== V-type ATP synthase subunit C (atpC), Methanococcus maripaludis ==

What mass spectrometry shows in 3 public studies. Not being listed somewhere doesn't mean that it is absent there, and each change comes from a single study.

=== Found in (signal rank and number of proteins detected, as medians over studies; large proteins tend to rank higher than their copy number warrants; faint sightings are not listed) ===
• cultured cells	rank 33 of 730 (3 studies, 28 to 130)
• cultured cells (Methanococcus maripaludis with Desulfovibrio vulgaris)	rank 890 of 3000 (1 study)

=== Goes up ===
• syntrophic coculture of Methanococcus maripaludis and Desulfovibrio vulgaris; HR2 coculture sample 300 vs ancestral coculture: 3.4-fold (n=5)
• syntrophic coculture of Methanococcus maripaludis and Desulfovibrio vulgaris; HR2 coculture sample 1000 vs ancestral coculture: 2.5-fold (n=5)